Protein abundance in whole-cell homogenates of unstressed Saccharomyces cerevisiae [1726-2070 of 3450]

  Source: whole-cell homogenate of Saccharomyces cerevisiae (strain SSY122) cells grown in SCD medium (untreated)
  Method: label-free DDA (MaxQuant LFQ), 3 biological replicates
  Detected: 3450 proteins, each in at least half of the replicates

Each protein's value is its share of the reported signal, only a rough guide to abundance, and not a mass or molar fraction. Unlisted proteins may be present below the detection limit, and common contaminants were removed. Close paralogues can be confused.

gene	protein_id	description	abundance (ppm)	detected_in
MCD4	P36051	GPI ethanolamine phosphate transferase 1	41	3/3
AKR1	P39010	Palmitoyltransferase AKR1	41	3/3
RRP42	Q12277	Exosome complex component RRP42	41	3/3
ELF1	P36053	Transcription elongation factor 1	41	3/3
LAG1	P38703	Ceramide synthase LAG1	41	3/3
NMD5	P46970	Nonsense-mediated mRNA decay protein 5	41	3/3
RSM24	Q03976	Small ribosomal subunit protein mS35	41	3/3
GLO2	Q05584	Hydroxyacylglutathione hydrolase, cytoplasmic isozyme	41	3/3
BEM2	P39960	GTPase-activating protein BEM2/IPL2	41	3/3
FRA1	Q07825	Putative Xaa-Pro aminopeptidase FRA1	41	3/3
RPD3	P32561	Histone deacetylase RPD3	41	3/3
MNS1	P32906	Endoplasmic reticulum mannosyl-oligosaccharide 1,2-alpha-mannosidase	41	3/3
APN1	P22936	Apurinic-apyrimidinic endonuclease 1	41	3/3
SMC3	P47037	Structural maintenance of chromosomes protein 3	41	3/3
SEC16	P48415	COPII coat assembly protein SEC16	41	3/3
AIM24	P47127	Altered inheritance of mitochondria protein 24, mitochondrial	41	3/3
RSM23	Q01163	Small ribosomal subunit protein mS29	41	3/3
SDO1	Q07953	Ribosome maturation protein SDO1	41	3/3
PEP1	P32319	Vacuolar protein sorting/targeting protein VPS10	41	3/3
RRP14	P36080	Ribosomal RNA-processing protein 14	41	3/3
LYP1	P32487	Lysine-specific permease	41	3/3
CCR4	P31384	CCR4-Not complex 3'-5'-exoribonuclease subunit Ccr4	41	3/3
YMR155W	Q03795	Uncharacterized membrane protein YMR155W	41	3/3
VTI1	Q04338	t-SNARE VTI1	40	3/3
SWD2	P36104	COMPASS component SWD2	40	3/3
NUP49	Q02199	Nucleoporin NUP49/NSP49	40	3/3
RTT10	Q08924	tRNA (34-2'-O)-methyltransferase regulator RTT10	40	3/3
NUP170	P38181	Nucleoporin NUP170	40	3/3
FCF1	Q05498	rRNA-processing protein FCF1	40	3/3
BEM3	P32873	GTPase-activating protein BEM3	40	3/3
MRN1	Q08925	RNA-binding protein MRN1	40	3/3
SFB2	P53953	SED5-binding protein 2	40	3/3
NUP84	P52891	Nucleoporin NUP84	40	3/3
EUG1	P32474	Protein disulfide-isomerase EUG1	40	3/3
MMS1	Q06211	E3 ubiquitin-protein ligase linker protein MMS1	40	3/3
AFG2	P32794	ATPase family gene 2 protein	40	3/3
TAF5	P38129	SAGA complex/transcription factor TFIID complex subunit TAF5	40	3/3
EFM1	P38732	Protein-lysine N-methyltransferase EFM1	40	3/3
RSM19	P53733	Small ribosomal subunit protein uS19m	40	3/3
YTA12	P40341	Mitochondrial inner membrane m-AAA protease component YTA12	40	3/3
ARP8	Q12386	Actin-like protein ARP8	40	3/3
UBX4	P54730	UBX domain-containing protein 4	40	3/3
GET1	P53192	Golgi to ER traffic protein 1	40	3/3
TRM7	P38238	tRNA (cytidine(32)/guanosine(34)-2'-O)-methyltransferase	40	3/3
SDH8	P38345	Succinate dehydrogenase assembly factor 4, mitochondrial	40	3/3
MSC3	Q05812	Meiotic sister-chromatid recombination protein 3	40	3/3
RMD9	P53140	RNA-binding protein RMD9, mitochondrial	40	3/3
PKC1	P24583	Protein kinase C-like 1	40	3/3
ECO1	P43605	N-acetyltransferase ECO1	40	3/3
TY2A-C	P25383	Transposon Ty2-C Gag polyprotein	40	3/3
MRPS9	P38120	Small ribosomal subunit protein uS9m	40	3/3
VPS45	P38932	Vacuolar protein sorting-associated protein 45	40	3/3
PSP2	P50109	Protein PSP2	40	3/3
TAH1	P25638	TPR repeat-containing protein associated with Hsp90	40	3/3
PUF4	P25339	Pumilio homology domain family member 4	39	3/3
CET1	O13297	mRNA-capping enzyme subunit beta	39	3/3
MDM20	Q12387	N-terminal acetyltransferase B complex subunit MDM20	39	3/3
REX3	Q12090	RNA exonuclease 3	39	3/3
HLJ1	P48353	Protein HLJ1	39	3/3
RRP43	P25359	Exosome complex component RRP43	39	3/3
PMU1	P36069	Probable phosphoglycerate mutase PMU1	39	3/3
SMD3	P43321	Small nuclear ribonucleoprotein Sm D3	39	3/3
NUP60	P39705	Nucleoporin NUP60	39	3/3
YPT32	P51996	GTP-binding protein YPT32/YPT11	39	3/3
STE20	Q03497	Serine/threonine-protein kinase STE20	39	3/3
CFT1	Q06632	Protein CFT1	39	3/3
NDC1	P32500	Nucleoporin NDC1	39	3/3
YKR070W	P36151	Mitochondrial hydrolase YKR070W	39	3/3
PHO85	P17157	Cyclin-dependent protein kinase PHO85	39	3/3
ENT1	Q12518	Epsin-1	39	3/3
LRP1	P38801	Exosome complex protein LRP1	39	3/3
SYO1	Q07395	Synchronized import protein 1	39	3/3
MRPL11	P36521	Large ribosomal subunit protein uL10m	39	3/3
RRT14	P40470	Regulator of rDNA transcription protein 14	39	3/3
IRA1	P18963	Inhibitory regulator protein IRA1	39	3/3
SLX9	P53251	Ribosome biogenesis protein SLX9	39	3/3
SAP185	P40856	SIT4-associating protein SAP185	39	3/3
RCN2	Q12044	Regulator of calcineurin 2	39	3/3
RAD27	P26793	Flap endonuclease 1	39	3/3
MRPS28	P21771	Small ribosomal subunit protein uS15m	39	3/3
UGA1	P17649	4-aminobutyrate aminotransferase	39	3/3
TY2B-C	P25384	Transposon Ty2-C Gag-Pol polyprotein	39	3/3
RXT2	P38255	Transcriptional regulatory protein RXT2	38	3/3
RKR1	Q04781	E3 ubiquitin-protein ligase listerin	38	3/3
MRPS17	Q03246	Small ribosomal subunit protein uS17m	38	3/3
CCC1	P47818	Protein CCC1	38	3/3
RCK2	P38623	Serine/threonine-protein kinase RCK2	38	3/3
TLG1	Q03322	t-SNARE affecting a late Golgi compartment protein 1	38	3/3
BPL1	P48445	Biotin--protein ligase	38	3/3
BUD27	P43573	Bud site selection protein 27	38	3/3
RPL15B	P54780	Large ribosomal subunit protein eL15B	38	2/3
EMI2	Q04409	Putative glucokinase-2	38	3/3
PAL1	Q05518	Protein PAL1	38	3/3
TSR2	Q06672	Pre-rRNA-processing protein TSR2	38	3/3
RTT102	P53330	Regulator of Ty1 transposition protein 102	38	3/3
MRPL4	P36517	Large ribosomal subunit protein uL29m	38	3/3
NUP53	Q03790	Nucleoporin NUP53	38	3/3
RIA1	P53893	Ribosome assembly protein 1	38	3/3
ACH1	P32316	Acetyl-CoA hydrolase	38	3/3
LAA1	P39526	AP-1 accessory protein LAA1	38	3/3
MRPL23	Q12487	Large ribosomal subunit protein uL13m	38	3/3
ZRT3	P34240	Zinc-regulated transporter 3	38	3/3
ARO9	P38840	Aromatic amino acid aminotransferase 2	38	3/3
PLP2	Q12017	Phosducin-like protein 2	38	3/3
NUP100	Q02629	Nucleoporin NUP100/NSP100	38	3/3
BOS1	P25385	Protein transport protein BOS1	38	3/3
RSM10	Q03201	Small ribosomal subunit protein uS10m	38	3/3
FET5	P43561	Iron transport multicopper oxidase FET5	38	3/3
TRM11	Q12463	tRNA (guanine(10)-N(2))-methyltransferase	38	3/3
SOP4	P39543	Protein SOP4	38	3/3
UBX7	P38349	UBX domain-containing protein 7	38	3/3
MDG1	P53885	Signal transduction protein MDG1	38	3/3
MRPL17	P36528	Large ribosomal subunit protein mL46	38	3/3
STT4	P37297	Phosphatidylinositol 4-kinase STT4	38	3/3
CNS1	P33313	Hsp70/Hsp90 co-chaperone CNS1	38	3/3
MST28/MST27	P39552	Multicopy suppressor of SEC21 protein 28	38	2/3
YIL108W	P40483	Putative zinc metalloproteinase YIL108W	37	3/3
GRX7	P38068	Monothiol glutaredoxin-7	37	3/3
POC4	Q12245	Proteasome chaperone 4	37	3/3
INO80	P53115	Chromatin-remodeling ATPase INO80	37	3/3
EXG2	P52911	Glucan 1,3-beta-glucosidase 2	37	3/3
YGK1	P53144	5'-deoxynucleotidase YGK1	37	3/3
IMG1	P25626	Large ribosomal subunit protein bL19m	37	3/3
POR2	P40478	Non-selective voltage-gated ion channel 2	37	3/3
TOA2	P32774	Transcription initiation factor IIA subunit 2	37	3/3
DAP1	Q12091	Damage response protein 1	37	3/3
MRC1	P25588	Mediator of replication checkpoint protein 1	37	3/3
DBP7	P36120	ATP-dependent RNA helicase DBP7	37	3/3
SIN3	P22579	Transcriptional regulatory protein SIN3	37	3/3
SKI2	P35207	Antiviral helicase SKI2	37	3/3
RIB1	P38066	GTP cyclohydrolase-2	37	3/3
VPS60	Q03390	Vacuolar protein-sorting-associated protein 60	37	3/3
PGC1	Q08959	Phosphatidylglycerol phospholipase C	37	3/3
RUB1	Q03919	NEDD8-like protein RUB1	37	2/3
REX4	Q08237	RNA exonuclease 4	37	3/3
SPE4	Q12455	Spermine synthase SPE4	37	3/3
PNP1	Q05788	Purine nucleoside phosphorylase	37	3/3
NBA1	Q08229	Protein NBA1	37	3/3
HDA1	P53973	Histone deacetylase HDA1	37	3/3
RRP4	P38792	Exosome complex component RRP4	37	3/3
MRPL1	Q04599	Large ribosomal subunit protein uL1m	37	3/3
TAF9	Q05027	SAGA complex/transcription factor TFIID complex subunit TAF9	36	3/3
OCA1	P50946	Putative tyrosine-protein phosphatase OCA1	36	3/3
PRP6	P19735	Pre-mRNA-splicing factor 6	36	3/3
SOL2	P37262	6-phosphogluconolactonase-like protein 2	36	3/3
STE18	P18852	Guanine nucleotide-binding protein subunit gamma	36	3/3
YLR118C	Q12354	Acyl-protein thioesterase 1	36	3/3
CLA4	P48562	Serine/threonine-protein kinase CLA4	36	3/3
ELP4	Q02884	Elongator complex protein 4	36	3/3
CDC123	Q05791	Translation initiation factor eIF2 assembly protein	36	3/3
FDC1	Q03034	Ferulic acid decarboxylase 1	36	3/3
SML1	Q04964	Ribonucleotide reductase inhibitor protein SML1	36	3/3
NNT1	Q05874	Protein N-terminal and lysine N-methyltransferase EFM7	36	3/3
GNA1	P43577	Glucosamine 6-phosphate N-acetyltransferase	36	3/3
YCR090C	P25654	UPF0587 protein YCR090C	36	3/3
MDE1	P47095	Methylthioribulose-1-phosphate dehydratase	36	3/3
MSC6	Q08818	Meiotic sister-chromatid recombination protein 6, mitochondrial	36	3/3
KCS1	Q12494	Inositol hexakisphosphate kinase 1	36	3/3
YLR225C	Q05948	Uncharacterized SVF1-like protein YLR225C	36	3/3
PEP5	P12868	E3 ubiquitin-protein ligase PEP5	36	3/3
YKL069W	P36088	Free methionine-R-sulfoxide reductase	36	3/3
INP53	Q12271	Polyphosphatidylinositol phosphatase INP53	36	3/3
GPI17	Q04080	GPI transamidase component GPI17	36	3/3
OSH3	P38713	Oxysterol-binding protein homolog 3	36	3/3
MPD2	Q99316	Protein disulfide isomerase MPD2	36	3/3
KAP120	Q02932	Importin beta-like protein KAP120	36	3/3
SDH3	P33421	Succinate dehydrogenase [ubiquinone] cytochrome b subunit, mitochondrial	36	3/3
PUN1	Q06991	Protein PUN1	36	3/3
RSM28	Q03430	Small ribosomal subunit protein mS46	35	3/3
MRPL20	P22354	Large ribosomal subunit protein mL58	35	3/3
PTC5	Q12511	[Pyruvate dehydrogenase [acetyl-transferring]]-phosphatase 1, mitochondrial	35	3/3
IMH1	Q06704	Golgin IMH1	35	3/3
ERJ5	P43613	ER-localized J domain-containing protein 5	35	3/3
DOG2	P38773	2-deoxyglucose-6-phosphate phosphatase 2	35	3/3
HFD1	Q04458	Fatty aldehyde dehydrogenase HFD1	35	3/3
RSC6	P25632	Chromatin structure-remodeling complex protein RSC6	35	3/3
RPC11	Q04307	DNA-directed RNA polymerase III subunit RPC10	35	3/3
SMF3	Q12078	Iron transporter SMF3	35	3/3
DIC1	Q06143	Mitochondrial dicarboxylate transporter	35	3/3
NUP1	P20676	Nucleoporin NUP1	35	3/3
SWI3	P32591	SWI/SNF complex subunit SWI3	35	3/3
MHR1	Q06630	Large ribosomal subunit protein mL67	35	3/3
PRS2	P38620	Ribose-phosphate pyrophosphokinase 2	35	3/3
PBR1	P53878	Uncharacterized oxidoreductase YNL181W	35	3/3
SLM4	P38247	Protein SLM4	35	3/3
PAR32	Q12515	Protein PAR32	35	3/3
CNM67	P53865	Chaotic nuclear migration protein 67	35	3/3
RTF1	P53064	RNA polymerase-associated protein RTF1	35	3/3
PET123	P17558	Small ribosomal subunit protein mS26	35	3/3
BNI5	P53890	Bud neck protein 5	35	3/3
AST1	P35183	Protein AST1	35	3/3
UTP23	Q12339	rRNA-processing protein UTP23	35	3/3
RSC58	Q07979	Chromatin structure-remodeling complex protein RSC58	35	3/3
YHR131C	P38835	PH domain-containing protein YHR131C	35	3/3
SED4	P25365	Putative guanine nucleotide-exchange factor SED4	35	3/3
UBA4	P38820	Adenylyltransferase and sulfurtransferase UBA4	35	3/3
SST2	P11972	Protein SST2	35	3/3
CAF130	P53280	Protein CAF130	35	3/3
OSH2	Q12451	Oxysterol-binding protein homolog 2	35	3/3
MRPL37	P36532	Large ribosomal subunit protein mL54	35	3/3
RRP7	P25368	Ribosomal RNA-processing protein 7	35	3/3
SCH9	P11792	Serine/threonine-protein kinase SCH9	35	3/3
STE4	P18851	Guanine nucleotide-binding protein subunit beta	34	3/3
CAB3	P36076	Coenzyme A biosynthesis protein 3	34	3/3
SNQ2	P32568	Protein SNQ2	34	3/3
REX2	P54964	Oligoribonuclease, mitochondrial	34	3/3
SLH1	P53327	RQC trigger complex helicase SLH1	34	3/3
SHE3	P38272	SWI5-dependent HO expression protein 3	34	3/3
DGK1	Q12382	CTP-dependent diacylglycerol kinase 1	34	3/3
YMR31	P19955	Alpha-ketoglutarate dehydrogenase subunit 4, mitochondrial	34	3/3
AOS1	Q06624	DNA damage tolerance protein RHC31	34	3/3
POS5	Q06892	NADH kinase POS5, mitochondrial	34	3/3
RPC37	P36121	DNA-directed RNA polymerase III subunit RPC5	34	3/3
LEM3	P42838	Phospholipid-transporting ATPase accessory subunit LEM3	34	3/3
CGI121	Q03705	EKC/KEOPS complex subunit CGI121	34	3/3
SKI3	P17883	Superkiller protein 3	34	3/3
YCR043C	P25361	Uncharacterized protein YCR043C	34	3/3
DCP2	P53550	m7GpppN-mRNA hydrolase	34	3/3
NUT1	P53114	Mediator of RNA polymerase II transcription subunit 5	34	3/3
LTV1	P34078	Protein LTV1	34	3/3
POM34	Q12445	Nucleoporin POM34	34	3/3
RSM7	P47150	Small ribosomal subunit protein uS7m	34	3/3
NYV1	Q12255	Vacuolar v-SNARE NYV1	34	3/3
TOM71	P38825	Protein TOM71	34	3/3
RCF1	Q03713	Respiratory supercomplex factor 1, mitochondrial	34	3/3
PUF3	Q07807	mRNA-binding protein PUF3	34	3/3
RPP1	P38786	Ribonuclease P/MRP protein subunit RPP1	34	3/3
ECM16	Q04217	Probable ATP-dependent RNA helicase DHR1	34	3/3
ECT1	P33412	Ethanolamine-phosphate cytidylyltransferase	34	3/3
PTC7	P38797	Protein phosphatase 2C homolog 7, mitochondrial	34	3/3
MCM3	P24279	DNA replication licensing factor MCM3	34	3/3
SUR7	P54003	Protein SUR7	34	3/3
MPC3	P53311	Mitochondrial pyruvate carrier 3	34	3/3
RBA50	Q04418	RNA polymerase II-associated protein RBA50	34	3/3
TRM9	P49957	tRNA (carboxymethyluridine(34)-5-O)-methyltransferase	34	3/3
MTF2	P10849	Mitochondrial translation factor 2	34	3/3
RRP46	P53256	Exosome complex component RRP46	34	3/3
HSP31	Q04432	Glutathione-independent glyoxalase HSP31	34	3/3
NTE1	Q04958	Lysophospholipase NTE1	34	3/3
AIM46	P38885	Altered inheritance of mitochondria protein 46, mitochondrial	34	3/3
BUD22	Q04347	Bud site selection protein 22	34	3/3
GIP3	Q03016	GLC7-interacting protein 3	34	3/3
TAF6	P53040	SAGA complex/transcription factor TFIID complex subunit TAF6	34	3/3
MLC2	Q06580	Myosin light chain 2	34	3/3
SLM1	P40485	Phosphatidylinositol 4,5-bisphosphate-binding protein SLM1	34	3/3
VAN1	P23642	Mannan polymerase I complex VAN1 subunit	34	3/3
VAM6	Q07468	Vacuolar morphogenesis protein 6	34	3/3
RML2	P32611	Large ribosomal subunit protein uL2m	34	3/3
NUP85	P46673	Nucleoporin NUP85	33	3/3
SPA2	P23201	Protein SPA2	33	3/3
MSH2	P25847	DNA mismatch repair protein MSH2	33	3/3
BIO2	P32451	Biotin synthase, mitochondrial	33	3/3
SAE2	P46946	DNA endonuclease SAE2	33	3/3
KTI12	P34253	Protein KTI12	33	3/3
CAB2	P40506	Phosphopantothenate--cysteine ligase CAB2	33	3/3
APL4	Q12028	AP-1 complex subunit gamma-1	33	3/3
CKS1	P20486	Cyclin-dependent kinases regulatory subunit	33	3/3
ESF2	P53743	Pre-rRNA-processing protein ESF2	33	3/3
ALE1	Q08548	Lysophospholipid acyltransferase	33	3/3
DOA1	P36037	Protein DOA1	33	3/3
LOA1	Q06508	Lysophosphatidic acid:oleoyl-CoA acyltransferase 1	33	3/3
CDC1	P40986	Cell division control protein 1	33	3/3
GIN4	Q12263	Serine/threonine-protein kinase GIN4	33	3/3
CDC14	Q00684	Tyrosine-protein phosphatase CDC14	33	3/3
RNT1	Q02555	Ribonuclease 3	33	3/3
CDC36	P06100	General negative regulator of transcription subunit 2	33	3/3
RSM26	P47141	Small ribosomal subunit protein mS42	33	3/3
ATP12	P22135	Protein ATP12, mitochondrial	33	3/3
KEX1	P09620	Pheromone-processing carboxypeptidase KEX1	33	3/3
TCD1	P38756	tRNA threonylcarbamoyladenosine dehydratase 1	33	3/3
LOS1	P33418	Exportin-T	33	3/3
MRPS18	P42847	Small ribosomal subunit protein uS11m	33	3/3
NUS1	Q12063	Dehydrodolichyl diphosphate synthase complex subunit NUS1	33	3/3
COQ1	P18900	Hexaprenyl pyrophosphate synthase, mitochondrial	33	3/3
RFS1	P38234	Protein RFS1	33	3/3
RSC4	Q02206	Chromatin structure-remodeling complex subunit RSC4	33	3/3
MRP20	P32387	Large ribosomal subunit protein uL23m	32	3/3
SSQ1	Q05931	Iron-sulfur cluster biogenesis chaperone, mitochondrial	32	3/3
MRPS8	Q03799	Small ribosomal subunit protein uS8m	32	3/3
MLP1	Q02455	Protein MLP1	32	3/3
LCB3	P47013	Dihydrosphingosine 1-phosphate phosphatase LCB3	32	3/3
APD1	P38281	Actin patches distal protein 1	32	3/3
ISU1	Q03020	Iron sulfur cluster assembly protein 1, mitochondrial	32	3/3
VBA4	Q04602	Vacuolar basic amino acid transporter 4	32	3/3
CHS3	P29465	Chitin synthase 3	32	3/3
CDC34	P14682	Ubiquitin-conjugating enzyme E2-34 kDa	32	3/3
NRK1	P53915	Nicotinamide riboside kinase	32	3/3
CHZ1	P40019	Histone H2A.Z-specific chaperone CHZ1	32	3/3
SAM50	P53969	Sorting assembly machinery 50 kDa subunit	32	3/3
SED5	Q01590	Integral membrane protein SED5	32	3/3
TRM44	Q02648	tRNA (uracil-O(2)-)-methyltransferase	32	3/3
SEC12	P11655	Guanine nucleotide-exchange factor SEC12	32	3/3
HEH2	Q03281	Inner nuclear membrane protein HEH2	32	3/3
KTR6	P54070	Mannosyltransferase KTR6	32	3/3
PEA2	P40091	Protein PEA2	32	3/3
PMT6	P42934	Dolichyl-phosphate-mannose--protein mannosyltransferase 6	32	3/3
PST1	Q12355	Cell wall mannoprotein PST1	32	3/3
CEX1	Q12453	Cytoplasmic export protein 1	32	3/3
ERG29	P40207	Ergosterol biosynthesis protein 29	32	3/3
YFH7	P43591	ATP-dependent kinase YFH7	32	3/3
BET3	P36149	Trafficking protein particle complex subunit BET3	32	3/3
YIR035C	P40579	Uncharacterized oxidoreductase YIR035C	32	3/3
UTP30	P36144	Ribosome biogenesis protein UTP30	32	3/3
SKI7	Q08491	Superkiller protein 7	32	3/3
ARP5	P53946	Actin-related protein 5	32	3/3
NPR1	P22211	Nitrogen permease reactivator protein	32	3/3
BAP2	P38084	Leu/Val/Ile amino-acid permease	32	3/3
VMA22	P38784	Vacuolar ATPase assembly protein VMA22	32	3/3
GTS1	P40956	Protein GTS1	32	3/3
UBP10	P53874	Ubiquitin carboxyl-terminal hydrolase 10	31	3/3
RIM2	P38127	Mitochondrial pyrimidine nucleotide transporter RIM2	31	3/3
VPS17	P32913	Vacuolar protein sorting-associated protein 17	31	3/3
GOS1	P38736	Golgi SNAP receptor complex member 1	31	3/3
NPL6	P32832	Chromatin structure-remodeling complex subunit RSC7	31	3/3
THI80	P35202	Thiamine pyrophosphokinase	31	3/3
DUG2	P38149	Probable di- and tripeptidase DUG2	31	3/3
KAP114	P53067	Importin subunit beta-5	31	3/3
REP1	P03871	Partitioning protein REP1	31	3/3
ERV41	Q04651	ER-derived vesicles protein ERV41	31	3/3
OSM1	P21375	Fumarate reductase 2	31	3/3
YPR147C	Q06522	Lipid droplet-associated triacylglycerol lipase	31	3/3
RRF1	P38771	Ribosome-recycling factor, mitochondrial	31	3/3
TSR3	Q12094	18S rRNA aminocarboxypropyltransferase	31	3/3
RPC34	P32910	DNA-directed RNA polymerase III subunit RPC6	31	3/3
STE23	Q06010	A-factor-processing enzyme	31	3/3
PFF1	P38244	Vacuolar membrane protease	31	3/3
ENT2	Q05785	Epsin-2	31	3/3
ATG42	P38109	Vacuolar serine-type carboxypeptidase ATG42	31	3/3
YGR111W	P53265	Uncharacterized protein YGR111W	31	3/3
LDB7	P38210	Chromatin structure-remodeling complex protein RSC14	31	3/3
YUH1	P35127	Ubiquitin carboxyl-terminal hydrolase YUH1	31	3/3
CUE4	Q04201	CUE domain-containing protein CUE4	31	3/3
SBE22	P38814	Protein SBE22	31	3/3
YNL035C	P53962	Uncharacterized WD repeat-containing protein YNL035C	31	3/3
SUA5	P32579	Threonylcarbamoyl-AMP synthase	31	3/3
PAM1	P37304	Protein PAM1	31	3/3
LCB4	Q12246	Sphingoid long chain base kinase 4	31	3/3
OTU2	P38747	OTU domain-containing protein 2	31	3/3
ROT2	P38138	Glucosidase 2 subunit alpha	31	3/3
ALG1	P16661	Chitobiosyldiphosphodolichol beta-mannosyltransferase	31	3/3
YBR242W	P38331	5'-deoxynucleotidase YBR242W	31	3/3
ATX1	P38636	Copper chaperone ATX1	31	3/3
PDR17	P53844	Phosphatidylinositol transfer protein PDR17	31	3/3
MCM4	P30665	DNA replication licensing factor MCM4	31	3/3
YBL029C-A	Q3E756	UPF0768 protein YBL029C-A	31	3/3